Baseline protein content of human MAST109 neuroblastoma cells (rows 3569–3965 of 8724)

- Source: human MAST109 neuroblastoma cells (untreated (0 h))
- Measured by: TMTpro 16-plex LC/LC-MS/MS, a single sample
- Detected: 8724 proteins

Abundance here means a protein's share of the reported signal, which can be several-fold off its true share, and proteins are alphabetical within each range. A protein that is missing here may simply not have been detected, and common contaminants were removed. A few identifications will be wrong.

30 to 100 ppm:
- ADGRG1, Adhesion G-protein coupled receptor G1
- ANXA4, Annexin A4
- APOOL, MICOS complex subunit MIC27
- ARL2, ADP-ribosylation factor-like protein 2
- ATP5MJ, ATP synthase F(0) complex subunit j, mitochondrial
- AURKB, Aurora kinase B
- CBR3, Carbonyl reductase [NADPH] 3
- DAXX, Death domain-associated protein 6
- DMAP1, DNA methyltransferase 1-associated protein 1
- EXOSC2, Exosome complex component RRP4
- GOLM2, Protein GOLM2
- GPRASP2, G-protein coupled receptor-associated sorting protein 2
- GSTK1, Glutathione S-transferase kappa 1
- HACD2, Very-long-chain (3R)-3-hydroxyacyl-CoA dehydratase 2
- HDAC4, Histone deacetylase 4
- IMP4, U3 small nucleolar ribonucleoprotein protein IMP4
- INTS4, Integrator complex subunit 4
- KPNA5, Importin subunit alpha-6
- MED16, Mediator of RNA polymerase II transcription subunit 16
- MIS12, Protein MIS12 homolog
- MPRIP, Myosin phosphatase Rho-interacting protein
- NUDT16, U8 snoRNA-decapping enzyme
- PDK2, [Pyruvate dehydrogenase (acetyl-transferring)] kinase isozyme 2, mitochondrial
- PELO, Protein pelota homolog
- PSME2, Proteasome activator complex subunit 2
- PYM1, Partner of Y14 and mago
- Q2VJ45, HOOK3-RET fusion protein
- RAB9A, Ras-related protein Rab-9A
- SAMM50, Sorting and assembly machinery component 50 homolog
- SEC63, Translocation protein SEC63 homolog
- SEPHS2, Selenide, water dikinase 2
- SIX3, Homeobox protein SIX3
- TOMM22, Mitochondrial import receptor subunit TOM22 homolog
- TTC5, Tetratricopeptide repeat protein 5
- UBN1, Ubinuclein-1
- USP34, Ubiquitin carboxyl-terminal hydrolase 34
- VGLL4, Transcription cofactor vestigial-like protein 4
- ZNF354A, Zinc finger protein 354A
- ZWILCH, Protein zwilch homolog

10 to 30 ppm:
- AAAS, Aladin
- ABCB10, ATP-binding cassette sub-family B member 10, mitochondrial
- ACADSB, Short/branched chain specific acyl-CoA dehydrogenase, mitochondrial
- ACSF3, Malonate--CoA ligase ACSF3, mitochondrial
- ALS2, Alsin
- AMFR, E3 ubiquitin-protein ligase AMFR
- AP3S2, AP-3 complex subunit sigma-2
- APTX, Aprataxin
- ARFGAP2, ADP-ribosylation factor GTPase-activating protein 2
- ARFGEF2, Brefeldin A-inhibited guanine nucleotide-exchange protein 2
- ARHGAP42, Rho GTPase-activating protein 42
- ARHGAP5, Rho GTPase-activating protein 5
- ARHGEF12, Rho guanine nucleotide exchange factor 12
- ASPSCR1, Tether containing UBX domain for GLUT4
- ATG7, Ubiquitin-like modifier-activating enzyme ATG7
- ATP2C1, Calcium-transporting ATPase type 2C member 1
- ATP6, ATP synthase subunit a
- B3KUU8, cDNA FLJ40670 fis, clone THYMU2020959, highly similar to Dynamin-2
- B4DPC0, cDNA FLJ52713, moderately similar to Mus musculus leucine rich repeat (in FLII) interacting protein 1 (Lrrfip1), mRNA
- B4E0Q9, Protein transport protein SEC23
- B7Z2B0, Calcium/calmodulin-dependent protein kinase
- BAHCC1, BAH and coiled-coil domain-containing protein 1
- BBS1, BBSome complex member BBS1
- BCHE, Cholinesterase
- BECN1, Beclin-1
- BEGAIN, Brain-enriched guanylate kinase-associated protein
- BICD1, Protein bicaudal D homolog 1
- BRD7, Bromodomain-containing protein 7
- BRD7_50402807_692aa
- BUD23, 18S rRNA (guanine-N(7))-methyltransferase
- C18orf21, C18orf21 protein
- C1orf122_38273505_256aa
- C8orf33, UPF0488 protein C8orf33
- CALCOCO2, Calcium-binding and coiled-coil domain-containing protein 2
- CAND2, Cullin-associated NEDD8-dissociated protein 2
- CAPN7, Calpain-7
- CAST, Calpastatin
- CCDC167, Coiled-coil domain-containing protein 167
- CCDC88C, Protein Daple
- CCNB1, G2/mitotic-specific cyclin-B1
- CDC123, Translation initiation factor eIF2 assembly protein
- CDC42, Cell division control protein 42 homolog
- CDC7, Cell division cycle 7-related protein kinase
- CDH2, Cadherin-2
- CETN3, Centrin-3
- CGN, Cingulin
- CHAC2, Glutathione-specific gamma-glutamylcyclotransferase 2
- CHD2, Chromodomain-helicase-DNA-binding protein 2
- CHD9, Chromodomain-helicase-DNA-binding protein 9
- CHML, Rab proteins geranylgeranyltransferase component A 2
- CHMP2A, Charged multivesicular body protein 2a
- CHMP2B, Charged multivesicular body protein 2b
- CHPF, Chondroitin sulfate synthase 2
- CHUK, Inhibitor of nuclear factor kappa-B kinase subunit alpha
- CLIP2, CAP-Gly domain-containing linker protein 2
- CLPB, Mitochondrial disaggregase
- COG2, Conserved oligomeric Golgi complex subunit 2
- COG8, Conserved oligomeric Golgi complex subunit 8
- COL24A1, Collagen alpha-1(XXIV) chain
- COPE, Coatomer subunit epsilon
- COQ6, Ubiquinone biosynthesis monooxygenase COQ6, mitochondrial
- COQ8A, Atypical kinase COQ8A, mitochondrial
- CPAP, Centrosomal P4.1-associated protein
- CTCF, Transcriptional repressor CTCF
- CWF19L2, CWF19-like protein 2
- CXADR, Coxsackievirus and adenovirus receptor
- CXXC1, CXXC-type zinc finger protein 1
- CYB5R4, Cytochrome b5 reductase 4
- CYFIP2, Cytoplasmic FMR1-interacting protein 2
- D7RF68, AGTRAP-BRAF fusion protein
- DCC1, Sister chromatid cohesion protein DCC1
- DCTN4, Dynactin subunit 4
- DHTKD1, 2-oxoadipate dehydrogenase complex component E1
- DHX33, ATP-dependent RNA helicase DHX33
- DHX57, Putative ATP-dependent RNA helicase DHX57
- DKFZp313C0640, 2-oxoisovalerate dehydrogenase subunit alpha
- DKFZp451C205, GrpE protein homolog
- DNA2, DNA replication ATP-dependent helicase/nuclease DNA2
- DNAJC10, DnaJ homolog subfamily C member 10
- DNTTIP1, Deoxynucleotidyltransferase terminal-interacting protein 1
- DOP1B, Protein DOP1B
- DPM1, Dolichol-phosphate mannosyltransferase subunit 1
- DR1, Protein Dr1
- DYNLL1, Dynein light chain 1, cytoplasmic
- DYRK1A, Dual specificity tyrosine-phosphorylation-regulated kinase 1A
- DYRK1B, Dual specificity tyrosine-phosphorylation-regulated kinase 1B
- EED, Polycomb protein EED
- EIF2AK4, eIF-2-alpha kinase GCN2
- EIPR1, EARP and GARP complex-interacting protein 1
- EML5, Echinoderm microtubule-associated protein-like 5
- EPB41L1, Band 4.1-like protein 1
- ERCC2, General transcription and DNA repair factor IIH helicase subunit XPD
- ERCC6L, DNA excision repair protein ERCC-6-like
- EVL, Ena/VASP-like protein
- EXOSC6, Exosome complex component MTR3
- EXOSC9, Exosome complex component RRP45
- FADD, FAS-associated death domain protein
- FAM3C, Protein FAM3C
- FAM76B, Protein FAM76B
- FAT1, Protocadherin Fat 1
- FBXO41, F-box only protein 41
- FCHO2, F-BAR domain only protein 2
- FECH, Ferrochelatase, mitochondrial
- FEM1A, Protein fem-1 homolog A
- FGD4, FYVE, RhoGEF and PH domain-containing protein 4
- FIBP, Acidic fibroblast growth factor intracellular-binding protein
- FLJ00169, ADP-ribosylation factor-like protein 6-interacting protein 4
- FOCAD, Focadhesin
- GALK1, Galactokinase
- GGA2, ADP-ribosylation factor-binding protein GGA2
- GINS3, DNA replication complex GINS protein PSF3
- GIT2, ARF GTPase-activating protein GIT2
- GLB1, Beta-galactosidase
- GLE1, mRNA export factor GLE1
- GMDS, GDP-mannose 4,6 dehydratase
- GMPR, GMP reductase 1
- GOLGA3, Golgin subfamily A member 3
- GPATCH11, G patch domain-containing protein 11
- GSK3A, Glycogen synthase kinase-3 alpha
- GTPBP6, Putative GTP-binding protein 6
- HAUS5, HAUS augmin-like complex subunit 5
- HAUS6, HAUS augmin-like complex subunit 6
- HDAC7, Histone deacetylase 7
- HDHD2, Haloacid dehalogenase-like hydrolase domain-containing protein 2
- HEATR5B, HEAT repeat-containing protein 5B
- HEBP1, Heme-binding protein 1
- HPCAL4, Hippocalcin-like protein 4
- HS6ST2, Heparan-sulfate 6-O-sulfotransferase 2
- HTRA2, Serine protease HTRA2, mitochondrial
- IAH1, Isoamyl acetate-hydrolyzing esterase 1 homolog
- INPP4A, Inositol polyphosphate-4-phosphatase type I A
- INTS8, Integrator complex subunit 8
- INTS9, Integrator complex subunit 9
- IPO8, Importin-8
- IREB2, Iron-responsive element-binding protein 2
- ISL1, Insulin gene enhancer protein ISL-1
- ISYNA1, Inositol-3-phosphate synthase 1
- ITPR3, Inositol 1,4,5-trisphosphate-gated calcium channel ITPR3
- IVNS1ABP, Influenza virus NS1A-binding protein
- KANSL1, KAT8 regulatory NSL complex subunit 1
- KAT14, Cysteine-rich protein 2-binding protein
- KAT6A, Histone acetyltransferase KAT6A
- KAT8, Histone acetyltransferase KAT8
- KBF2, H-2K binding factor-2
- KCTD10, BTB/POZ domain-containing adapter for CUL3-mediated RhoA degradation protein 3
- KDM5B, Lysine-specific demethylase 5B
- KDM5C, Lysine-specific demethylase 5C
- KIAA1586, E3 SUMO-protein ligase KIAA1586
- KIF1C, Kinesin-like protein KIF1C
- KNL1, Outer kinetochore KNL1 complex subunit KNL1
- KRI1, Protein KRI1 homolog
- KYAT3, Kynurenine--oxoglutarate transaminase 3
- L3MBTL3, Lethal(3)malignant brain tumor-like protein 3
- LENG1, Leukocyte receptor cluster member 1
- LIMD2, LIM domain-containing protein 2
- LIN7C, Protein lin-7 homolog C
- LPGAT1, Acyl-CoA:lysophosphatidylglycerol acyltransferase 1
- LPIN1, Phosphatidate phosphatase LPIN1
- LRRC42, Leucine-rich repeat-containing protein 42
- LSG1, Large subunit GTPase 1 homolog
- MCM10, Protein MCM10 homolog
- MED12L, Mediator of RNA polymerase II transcription subunit 12-like protein
- MED14, Mediator of RNA polymerase II transcription subunit 14
- MED4, Mediator of RNA polymerase II transcription subunit 4
- METTL16, RNA N(6)-adenosine-methyltransferase METTL16
- MEX3B, RNA-binding protein MEX3B
- MEX3D, RNA-binding protein MEX3D
- MFAP1, Microfibrillar-associated protein 1
- MFF, Mitochondrial fission factor
- MIDEAS, Mitotic deacetylase-associated SANT domain protein
- MIER1, Mesoderm induction early response protein 1
- MIOS, GATOR2 complex protein MIOS
- MIPEP, Mitochondrial intermediate peptidase
- MND1, Meiotic nuclear division protein 1 homolog
- MOB1A, MOB kinase activator 1A
- MPDZ, Multiple PDZ domain protein
- MRPL23, Large ribosomal subunit protein uL23m
- MRPL55, Large ribosomal subunit protein mL55
- MRPL58, Large ribosomal subunit protein mL62
- MRPS25, Small ribosomal subunit protein mS25
- MRPS5, Small ribosomal subunit protein uS5m
- MRPS7, Small ribosomal subunit protein uS7m
- MRTFA, Myocardin-related transcription factor A
- MSANTD2, Myb/SANT-like DNA-binding domain-containing protein 2
- MSH3, DNA mismatch repair protein Msh3
- MTMR3, Phosphatidylinositol-3,5-bisphosphate 3-phosphatase MTMR3
- MYO9A, Unconventional myosin-IXa
- NAB2, NGFI-A-binding protein 2
- NANP, N-acylneuraminate-9-phosphatase
- NBAS, NBAS subunit of NRZ tethering complex
- NCBP2AS2, Protein NCBP2AS2
- NCK2, Cytoplasmic protein NCK2
- NCOA6, Nuclear receptor coactivator 6
- NDEL1, Nuclear distribution protein nudE-like 1
- NDUFA10, NADH dehydrogenase [ubiquinone] 1 alpha subcomplex subunit 10, mitochondrial
- NDUFAF3, NADH dehydrogenase [ubiquinone] 1 alpha subcomplex assembly factor 3
- NENF, Neudesin
- NIBAN2, Protein Niban 2
- NKAPD1, Uncharacterized protein NKAPD1
- NLE1, Notchless protein homolog 1
- NOA1, Nitric oxide-associated protein 1
- NOL4, Nucleolar protein 4
- NOL4L, Nucleolar protein 4-like
- NOS1, Nitric oxide synthase 1
- NOSIP, Nitric oxide synthase-interacting protein
- NPTN, Neuroplastin
- NR2C2, Nuclear receptor subfamily 2 group C member 2
- NSMCE2, E3 SUMO-protein ligase NSE2
- NT5DC3, 5'-nucleotidase domain-containing protein 3
- NUCB2, Nucleobindin-2
- NUDT5, ADP-sugar pyrophosphatase
- NUP188, Nucleoporin NUP188
- NUP85, Nuclear pore complex protein Nup85
- NUSAP1, Nucleolar and spindle-associated protein 1
- P3H1, Prolyl 3-hydroxylase 1
- PAM16, Mitochondrial import inner membrane translocase subunit TIM16
- PAXBP1, PAX3- and PAX7-binding protein 1
- PCDHGC3, Protocadherin gamma-C3
- PCYOX1L, Prenylcysteine oxidase 1-like
- PCYT1B, Choline-phosphate cytidylyltransferase B
- PDXDC1, Pyridoxal-dependent decarboxylase domain-containing protein 1
- PELI1, E3 ubiquitin-protein ligase pellino homolog 1
- PFDN4, Prefoldin subunit 4
- PHF2, Lysine-specific demethylase PHF2
- PHF3, PHD finger protein 3
- PITPNA, PITPNA protein
- PLIN3, Perilipin-3
- PMS2, Mismatch repair endonuclease PMS2
- PMVK, Phosphomevalonate kinase
- PNMA2, Paraneoplastic antigen Ma2
- POGLUT1, Protein O-glucosyltransferase 1
- POLA2, DNA polymerase alpha subunit B
- POLG, DNA polymerase subunit gamma-1
- POLR2F, DNA-directed RNA polymerases I, II, and III subunit RPABC2
- POLR3E, DNA-directed RNA polymerase III subunit RPC5
- PPIL2, RING-type E3 ubiquitin-protein ligase PPIL2
- PPOX, Protoporphyrinogen oxidase
- PPP1R21, Protein phosphatase 1 regulatory subunit 21
- PPP1R8, Nuclear inhibitor of protein phosphatase 1
- PPP1R9A, Neurabin-1
- PPP2R2D, Serine/threonine-protein phosphatase 2A 55 kDa regulatory subunit B delta isoform
- PPP3CC, Serine/threonine-protein phosphatase 2B catalytic subunit gamma isoform
- PPP6R1, Serine/threonine-protein phosphatase 6 regulatory subunit 1
- PRMT3, Protein arginine N-methyltransferase 3
- PROSER1, Proline and serine-rich protein 1
- PRPF18, Pre-mRNA-splicing factor 18
- PSMG1, Proteasome assembly chaperone 1
- PTGFRN, Prostaglandin F2 receptor negative regulator
- PTK7, Inactive tyrosine-protein kinase 7
- PTPN2, Tyrosine-protein phosphatase non-receptor type 2
- PUDP, Pseudouridine-5'-phosphatase
- PXDN, Peroxidasin homolog
- Q8TCI4, cDNA FLJ23854 fis, clone LNG06315
- RAB14, Ras-related protein Rab-14
- RAB39A, Ras-related protein Rab-39A
- RABGAP1L, Rab GTPase-activating protein 1-like, isoform 10
- RALBP1, RalA-binding protein 1
- RAPH1, Ras association (RalGDS/AF-6) and pleckstrin homology domains 1, isoform CRA_b
- RBM45, RNA-binding protein 45
- RBM5, RNA-binding protein 5
- RDH14, Retinol dehydrogenase 14
- RECQL4, ATP-dependent DNA helicase Q4
- RETSAT, All-trans-retinol 13,14-reductase
- RHBDD2, Rhomboid domain-containing protein 2
- RNF213, E3 ubiquitin-protein ligase RNF213
- RPP38, Ribonuclease P protein subunit p38
- RPS6KA1, Ribosomal protein S6 kinase alpha-1
- RSRC1, Serine/Arginine-related protein 53
- RTKN, Rhotekin
- RTN2, Reticulon-2
- RTN4IP1, NAD(P)H oxidoreductase RTN4IP1, mitochondrial
- RYR2, Ryanodine receptor 2
- SARDH, Sarcosine dehydrogenase, mitochondrial
- SCAI, Protein SCAI
- SCAMP1, Secretory carrier-associated membrane protein 1
- SCPEP1, Retinoid-inducible serine carboxypeptidase
- SCX, Basic helix-loop-helix transcription factor scleraxis
- SCYL2, SCY1-like protein 2
- SEL1L, Protein sel-1 homolog 1
- SETDB1, Histone-lysine N-methyltransferase SETDB1
- SEZ6L2, Seizure related 6-like protein 2 isoform G
- SH3GL3, Endophilin-A3
- SHPRH, E3 ubiquitin-protein ligase SHPRH
- SIPA1L2, Signal-induced proliferation-associated 1-like protein 2
- SLC27A3, Long-chain fatty acid transport protein 3
- SLMAP, Sarcolemmal membrane-associated protein
- SNRPF, Small nuclear ribonucleoprotein F
- SNX1, Sorting nexin-1
- SPATS2L, SPATS2-like protein
- SPDL1, Protein Spindly
- SPINDOC, Spindlin interactor and repressor of chromatin-binding protein
- SPOUT1, 28S rRNA (uridine-N(3))-methyltransferase
- SRA1, Steroid receptor RNA activator 1
- SRRM1, Serine/arginine repetitive matrix protein 1
- SSR4, Translocon-associated protein subunit delta
- STX18, Syntaxin-18
- SYNJ1, Synaptojanin-1
- SYT5, Synaptotagmin-5
- SZRD1, SUZ RNA-binding domain-containing
- TAF9, Transcription initiation factor TFIID subunit 9
- TAF9B, Transcription initiation factor TFIID subunit 9B
- TBC1D10B, TBC1 domain family member 10B
- TCEAL4, Transcription elongation factor A protein-like 4
- TDP1, Tyrosyl-DNA phosphodiesterase 1
- TEFM, Transcription elongation factor, mitochondrial
- TERF2, Telomeric repeat-binding factor 2
- TEX2, Testis-expressed protein 2
- THAP12, 52 kDa repressor of the inhibitor of the protein kinase
- THOC5, THO complex subunit 5
- THUMPD2, U6 snRNA (guanine-N(2))-methyltransferase THUMPD2
- TK1, Thymidine kinase, cytosolic
- TLL2, Tolloid-like protein 2
- TMED2, Transmembrane emp24 domain-containing protein 2
- TMEM30A, Cell cycle control protein 50A
- TMEM35A, Novel acetylcholine receptor chaperone
- TMTC4, Protein O-mannosyl-transferase TMTC4
- TNRC6C, Trinucleotide repeat-containing gene 6C protein
- TOX, Thymocyte selection-associated high mobility group box protein TOX
- TRIAP1, TP53-regulated inhibitor of apoptosis 1
- TRIM25, E3 ubiquitin/ISG15 ligase TRIM25
- TRIP12, E3 ubiquitin-protein ligase TRIP12
- TRMT11, tRNA (guanine(10)-N(2))-methyltransferase TRMT11
- TRMT1L, tRNA (guanine(27)-N(2))-dimethyltransferase
- TRMT6, tRNA (adenine(58)-N(1))-methyltransferase non-catalytic subunit TRM6
- TSC2, Tuberin
- TSEN34, tRNA-splicing endonuclease subunit Sen34
- TSPAN3, Tetraspanin-3
- TSR1, Pre-rRNA-processing protein TSR1 homolog
- TTBK1, Tau-tubulin kinase 1
- TUT1, Speckle targeted PIP5K1A-regulated poly(A) polymerase
- UAP1L1, UDP-N-acetylhexosamine pyrophosphorylase-like protein 1
- UBA5, Ubiquitin-like modifier-activating enzyme 5
- UBR1, E3 ubiquitin-protein ligase UBR1
- UCHL3, Ubiquitin carboxyl-terminal hydrolase isozyme L3
- UNC119B, Protein unc-119 homolog B
- UNC5C, Netrin receptor UNC5C
- UNK, RING finger protein unkempt homolog
- UPF2, Regulator of nonsense transcripts 2
- USP3, Ubiquitin carboxyl-terminal hydrolase 3
- VANGL2, Vang-like protein 2
- VAT1L, Synaptic vesicle membrane protein VAT-1 homolog-like
- VPS16, Vacuolar protein sorting-associated protein 16 homolog
- VPS26B, Vacuolar protein sorting-associated protein 26B
- WARS2, Tryptophan--tRNA ligase, mitochondrial
- WDR76, WD repeat-containing protein 76
- WRNIP1, ATPase WRNIP1
- XPO4, Exportin-4
- XYLB, Xylulose kinase
- YJU2, Splicing factor YJU2
- ZFP62, Zinc finger protein 62 homolog
- ZMAT4, Zinc finger matrin-type protein 4
- ZMYM4, Zinc finger MYM-type protein 4
- ZNF117, Zinc finger protein 117
- ZNF292, Zinc finger protein 292
- ZNF346, Zinc finger protein 346
- ZNF576, Zinc finger protein 576
- ZNF687, Zinc finger protein 687
- ZSCAN18, Zinc finger and SCAN domain-containing protein 18